## Homo sapiens DZIP1L – Cilium assembly protein DZIP1L

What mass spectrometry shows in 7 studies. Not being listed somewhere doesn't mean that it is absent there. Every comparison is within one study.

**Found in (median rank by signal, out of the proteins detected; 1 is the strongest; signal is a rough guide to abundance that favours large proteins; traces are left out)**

heart left ventricle; #1600 of 2500 (1 study)
nasal epithelium ALI culture (Homo sapiens with Severe acute respiratory syndrome coronavirus 2); #2300 of 4300 (1 study)
nasal epithelium ALI culture; #2300 of 4300 (1 study)
HEK293 cells; #5500 of 8700 (1 study)

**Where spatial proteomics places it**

mitochondrion (UniProt gives cytoplasm and cytoskeleton); NCI-H1975 cells

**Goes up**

human HEK cells with inducible His-tagged AFG3L2 | doxycycline-induced AFG3L2 E408Q vs uninduced (DMSO) | 1.6× (n=5)
human HFFF-TERT fibroblasts | MG132 (from 2 h after infection) vs no MG132, in vaccinia virus infection at 12 h | 1.5× (n=3)

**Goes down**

proliferative early-passage human IMR90 lung fibroblasts | DMAG-17 (3 days) vs untreated | quantified only in untreated (n=3)

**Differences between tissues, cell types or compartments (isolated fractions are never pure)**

laser-microdissected epithelial cells from human fallopian tube lesions and high-grade serous carcinoma | FOXJ1-positive vs FOXJ1-negative epithelium | 2.6× higher (n=25)